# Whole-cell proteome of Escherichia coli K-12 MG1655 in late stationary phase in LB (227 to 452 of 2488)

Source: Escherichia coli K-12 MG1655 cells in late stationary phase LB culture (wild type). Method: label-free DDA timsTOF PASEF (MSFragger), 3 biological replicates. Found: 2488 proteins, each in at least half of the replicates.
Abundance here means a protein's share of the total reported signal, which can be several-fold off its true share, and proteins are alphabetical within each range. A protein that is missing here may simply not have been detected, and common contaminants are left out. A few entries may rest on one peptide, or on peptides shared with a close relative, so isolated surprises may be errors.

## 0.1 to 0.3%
Gene	Accession	Protein
add	A7ZM83	Adenosine deaminase
adk	A7ZIN4	Adenylate kinase
aspC	P00509	Aspartate aminotransferase
carA	P0A6F1	Carbamoyl phosphate synthase small chain
dapA	A7ZPS4	4-hydroxy-tetrahydrodipicolinate synthase
dapD	A7ZHQ6	2,3,4,5-tetrahydropyridine-2,6-dicarboxylate N-succinyltransferase
dkgA	Q8XBT6	Methylglyoxal reductase DkgA
fabZ	A7ZHS0	3-hydroxyacyl-[acyl-carrier-protein] dehydratase FabZ
fbaA	P0AB71	Fructose-bisphosphate aldolase class 2
ftsZ	P0A9A6	Cell division protein FtsZ
fumC	P05042	Fumarate hydratase class II
glcG	P0AEQ1	Protein GlcG
glyA	A1AE82	Serine hydroxymethyltransferase
hisJ	P0AEU0	Histidine-binding periplasmic protein
hslU	A1AIA6	ATP-dependent protease ATPase subunit HslU
infC	B1IPL0	Translation initiation factor IF-3
mipA	P0A908	MltA-interacting protein
mtlA	P00550	PTS system mannitol-specific EIICBA component
nusA	P0AFF6	Transcription termination/antitermination protein NusA
pepA	A1AJG3	Probable cytosol aminopeptidase
prpD	P77243	2-methylcitrate dehydratase
recA	A7ZQC8	Protein RecA
rplY	A7ZP09	Large ribosomal subunit protein bL25
rpmD	A7ZSJ1	Large ribosomal subunit protein uL30
selD	A7ZMN3	Selenide, water dikinase
serC	A1A9I4	Phosphoserine aminotransferase
sodA	P00448	Superoxide dismutase [Mn]
tolC	P02930	Outer membrane protein TolC
tsr	P02942	Methyl-accepting chemotaxis protein I
valS	P07118	Valine--tRNA ligase
yajQ	A7ZII0	Nucleotide-binding protein YajQ
ycaR	A7ZK06	UPF0434 protein YcaR
ydcS	P76108	Bifunctional polyhydroxybutyrate synthase / ABC transporter periplasmic binding protein
yjbJ	P68206	UPF0337 protein YjbJ

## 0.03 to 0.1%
Gene name	Accession	Protein name
accA	A7ZHS5	Acetyl-coenzyme A carboxylase carboxyl transferase subunit alpha
accC	P24182	Biotin carboxylase
accD	A1ADG5	Acetyl-coenzyme A carboxylase carboxyl transferase subunit beta
acpP	A7ZKJ7	Acyl carrier protein
acrA	P0AE06	Multidrug efflux pump subunit AcrA
acuI	P26646	Probable acrylyl-CoA reductase AcuI
ahpF	P35340	Alkyl hydroperoxide reductase subunit F
argS	B1LCZ5	Arginine--tRNA ligase
aroG	P0AB91	Phospho-2-dehydro-3-deoxyheptonate aldolase, Phe-sensitive
artI	P30859	Putative ABC transporter arginine-binding protein 2
asd	P0A9Q9	Aspartate-semialdehyde dehydrogenase
asnC	P0ACI6	Regulatory protein AsnC
aspS	A8A166	Aspartate--tRNA ligase
astC	A7ZML6	Succinylornithine transaminase
atpF	A7ZTU8	ATP synthase subunit b
atpG	A1AHR5	ATP synthase gamma chain
atpH	A7ZTU7	ATP synthase subunit delta
bamA	A1A7M1	Outer membrane protein assembly factor BamA
bamD	P0AC02	Outer membrane protein assembly factor BamD
bglA	Q46829	6-phospho-beta-glucosidase BglA
btuE	P06610	Thioredoxin/glutathione peroxidase BtuE
carB	P00968	Carbamoyl phosphate synthase large chain
cheY	P0AE67	Chemotaxis protein CheY
clpX	A1A8A7	ATP-dependent Clp protease ATP-binding subunit ClpX
cspC	E0J500	Cold shock-like protein CspC
cyoA	P0ABJ1	Cytochrome bo(3) ubiquinol oxidase subunit 2
cysP	P16700	Thiosulfate-binding protein
cysQ	P22255	3'(2'),5'-bisphosphate nucleotidase CysQ
dadX	P29012	Alanine racemase, catabolic
dcrB	P0AEE1	Inner membrane lipoprotein DcrB
def	A1AGH8	Peptide deformylase
der	A7ZPV4	GTPase Der
dnaJ	B1XBE0	Chaperone protein DnaJ
dppD	P0AAG0	Dipeptide transport ATP-binding protein DppD
dsbA	P0AEG4	Thiol:disulfide interchange protein DsbA
eco	A7ZP31	Ecotin
elaB	P0AEH5	Protein ElaB
entB	P0ADI4	Enterobactin synthase component B
fabD	P0AAI9	Malonyl CoA-acyl carrier protein transacylase
fabF	P0AAI5	3-oxoacyl-[acyl-carrier-protein] synthase 2
fabH	A1A9Y5	Beta-ketoacyl-[acyl-carrier-protein] synthase III
fadA	P21151	3-ketoacyl-CoA thiolase FadA
fadB	A8A6V1	Fatty acid oxidation complex subunit alpha
fadL	P10384	Long-chain fatty acid transport protein
ffh	P0AGD7	Signal recognition particle protein
fklB	P0A9L3	FKBP-type 22 kDa peptidyl-prolyl cis-trans isomerase
fldA	P61949	Flavodoxin 1
fmt	A7ZSH6	Methionyl-tRNA formyltransferase
frdA	P00363	Fumarate reductase flavoprotein subunit
frdB	P0AC47	Fumarate reductase iron-sulfur subunit
galE	P09147	UDP-glucose 4-epimerase
galM	P0A9C3	Aldose 1-epimerase
glaH	B1XBW5	Glutarate 2-hydroxylase
glk	A1ADR4	Glucokinase
glmM	A1AG79	Phosphoglucosamine mutase
glmS	P17169	Glutamine--fructose-6-phosphate aminotransferase [isomerizing]
glnB	P0A9Z1	Nitrogen regulatory protein P-II 1
glnS	A7ZJ63	Glutamine--tRNA ligase
gltI	P37902	Glutamate/aspartate import solute-binding protein
gltX	B5YZV2	Glutamate--tRNA ligase
gpr	Q46851	L-glyceraldehyde 3-phosphate reductase
greA	P0A6W5	Transcription elongation factor GreA
grxC	P0AC62	Glutaredoxin 3
guaA	B1XAY2	GMP synthase [glutamine-hydrolyzing]
guaB	P0ADG7	Inosine-5'-monophosphate dehydrogenase
gyrA	P0AES4	DNA gyrase subunit A
hemB	P0ACB2	Delta-aminolevulinic acid dehydratase
hflC	P0ABC3	Modulator of FtsH protease HflC
hflK	P0ABC7	Modulator of FtsH protease HflK
hfq	A1AJ78	RNA-binding protein Hfq
hisS	A1AE52	Histidine--tRNA ligase
hslO	B1LHJ8	33 kDa chaperonin
hupB	P0ACF4	DNA-binding protein HU-beta
ihfB	A7ZK01	Integration host factor subunit beta
infA	A7ZJV1	Translation initiation factor IF-1
insH21/insH1/insH2/…	A0A385XJE6	Transposase InsH for insertion sequence element IS5U
iscU	P0ACD4	Iron-sulfur cluster assembly scaffold protein IscU
kdsA	A1AAE2	2-dehydro-3-deoxyphosphooctonate aldolase
ldhA	P52643	D-lactate dehydrogenase
lepA	A1AE99	Elongation factor 4
leuS	C4ZWC9	Leucine--tRNA ligase
lon	P0A9M0	Lon protease
lrp	P0ACJ0	Leucine-responsive regulatory protein
lsrF	B1XEA5	3-hydroxy-5-phosphonooxypentane-2,4-dione thiolase
luxS	A1AEN2	S-ribosylhomocysteine lyase
maeA	A7ZLS1	NAD-dependent malic enzyme
malP	P00490	Maltodextrin phosphorylase
manA	P00946	Mannose-6-phosphate isomerase
manX	P69797	PTS system mannose-specific EIIAB component
mdoG	A1A9U6	Glucans biosynthesis protein G
menB	P0ABU0	1,4-dihydroxy-2-naphthoyl-CoA synthase
metG	A7ZNT3	Methionine--tRNA ligase
mlaC	P0ADV7	Intermembrane phospholipid transport system binding protein MlaC
msyB	P25738	Acidic protein MsyB
mtnN	A1A7K5	5'-methylthioadenosine/S-adenosylhomocysteine nucleosidase
mug	A1AFY9	G/U mismatch-specific DNA glycosylase
nadE	A8A0T1	NH(3)-dependent NAD(+) synthetase
nagA	P0AF18	N-acetylglucosamine-6-phosphate deacetylase
nagB	A1A8T7	Glucosamine-6-phosphate deaminase
nanA	A1AGB9	N-acetylneuraminate lyase
narG	P09152	Respiratory nitrate reductase 1 alpha chain
narH	P11349	Respiratory nitrate reductase 1 beta chain
nuoF	P31979	NADH-quinone oxidoreductase subunit F
ompR	P0AA16	DNA-binding dual transcriptional regulator OmpR
oppF	P77737	Oligopeptide transport ATP-binding protein OppF
otsA	A1AC53	Trehalose-6-phosphate synthase
panB	B1IQK6	3-methyl-2-oxobutanoate hydroxymethyltransferase
pepN	P04825	Aminopeptidase N
pepQ	A1AI34	Xaa-Pro dipeptidase
pfkA	A7ZUC9	ATP-dependent 6-phosphofructokinase isozyme 1
pfkB	P06999	ATP-dependent 6-phosphofructokinase isozyme 2
pgl	A1A909	6-phosphogluconolactonase
pgm	P36938	Phosphoglucomutase
pheS	A7ZMI2	Phenylalanine--tRNA ligase alpha subunit
pheT	P07395	Phenylalanine--tRNA ligase beta subunit
phoP	P23836	Transcriptional regulatory protein PhoP
pmbA	P0AFK0	Metalloprotease PmbA
potD	P0AFK9	Spermidine/putrescine-binding periplasmic protein
ppa	P0A7A9	Inorganic pyrophosphatase
ppc	B1XBC1	Phosphoenolpyruvate carboxylase
ppiB	P23869	Peptidyl-prolyl cis-trans isomerase B
ppiD	P0ADY1	Periplasmic chaperone PpiD
prfB	B1ITB1	Peptide chain release factor 2
proA	A1A7V4	Gamma-glutamyl phosphate reductase
ptsG	P69786	PTS system glucose-specific EIICB component
ptsH	P0AA04	Phosphocarrier protein HPr
purB	P0AB89	Adenylosuccinate lyase
putA	P09546	Bifunctional protein PutA
pyrI	A1AJE9	Aspartate carbamoyltransferase regulatory chain
rbfA	A1AG72	Ribosome-binding factor A
rnr	P21499	Ribonuclease R
rpe	P0AG07	Ribulose-phosphate 3-epimerase
rpiA	A1AFA2	Ribose-5-phosphate isomerase A
rplS	A1AED6	Large ribosomal subunit protein bL19
rpmC	A7ZSK1	Large ribosomal subunit protein uL29
rpmE	A7ZUF1	Large ribosomal subunit protein bL31
rpoA	A1AGI6	DNA-directed RNA polymerase subunit alpha
rpoD	P00579	RNA polymerase sigma factor RpoD
rpsL	A1AGM9	Small ribosomal subunit protein uS12
rpsN	A1AGJ6	Small ribosomal subunit protein uS14
rpsS	A1AGK4	Small ribosomal subunit protein uS19
rraA	A7ZUE4	Regulator of ribonuclease activity A
skp	P0AEU7	Chaperone protein Skp
slyB	P0A905	Outer membrane lipoprotein SlyB
slyD	P0A9K9	FKBP-type peptidyl-prolyl cis-trans isomerase SlyD
speA	P21170	Biosynthetic arginine decarboxylase
speB	A7ZR59	Agmatinase
tcyJ	P0AEM9	L-cystine-binding protein TcyJ
thrA	P00561	Bifunctional aspartokinase/homoserine dehydrogenase 1
topA	P06612	DNA topoisomerase 1
tpiA	A1AI95	Triosephosphate isomerase
trpS	P00954	Tryptophan--tRNA ligase
trxB	P0A9P4	Thioredoxin reductase
tsx	P0A927	Nucleoside-specific channel-forming protein Tsx
tyrS	A1ABI2	Tyrosine--tRNA ligase
ugpB	P0AG80	sn-glycerol-3-phosphate-binding periplasmic protein UgpB
ushA	P07024	Protein UshA
uspA	P0AED0	Universal stress protein A
uspF	P37903	Universal stress protein F
uspG	P39177	Universal stress protein UP12
uxuA	B7NGX8	Mannonate dehydratase
xthA	P09030	Exodeoxyribonuclease III
yahO	P75694	Uncharacterized protein YahO
yajC	P0ADZ7	Sec translocon accessory complex subunit YajC
yajG	P0ADA5	Uncharacterized lipoprotein YajG
yajO	P77735	1-deoxyxylulose-5-phosphate synthase YajO
ybeZ	P0A9K3	PhoH-like protein
ybgI	P0AFP6	GTP cyclohydrolase 1 type 2 homolog
ybiB	P30177	Uncharacterized protein YbiB
yciE	P21363	Protein YciE
yciF	P21362	Protein YciF
yciO	P0AFR4	Uncharacterized protein YciO
ydcL	P64451	Uncharacterized lipoprotein YdcL
ydfG	Q8FHD2	NADP-dependent 3-hydroxy acid dehydrogenase YdfG
ydjA	P0ACY1	Putative NAD(P)H nitroreductase YdjA
yedD	P31063	Uncharacterized lipoprotein YedD
yfbU	B1IXP8	UPF0304 protein YfbU
ygaM	P0ADQ7	Uncharacterized protein YgaM
ygfZ	A7ZR07	tRNA-modifying protein YgfZ
yggE	P0ADS6	Uncharacterized protein YggE
yghA	P0AG84	Uncharacterized oxidoreductase YghA
yghU	Q46845	Disulfide-bond oxidoreductase YghU
yibN	P0AG27	Uncharacterized protein YibN
yjdN	P16681	Protein YjdN
yjeI	P0AF70	Uncharacterized protein YjeI
ynjH	P76227	Uncharacterized protein YnjH
yoaB	P0AEB7	RutC family protein YoaB
yqjD	P64581	Uncharacterized protein YqjD
yqjG	P42620	Glutathionyl-hydroquinone reductase YqjG
ytfQ	P39325	Galactofuranose-binding protein YtfQ
zapG	P0ADW3	Z-ring associated protein G
zwf	P0AC53	Glucose-6-phosphate 1-dehydrogenase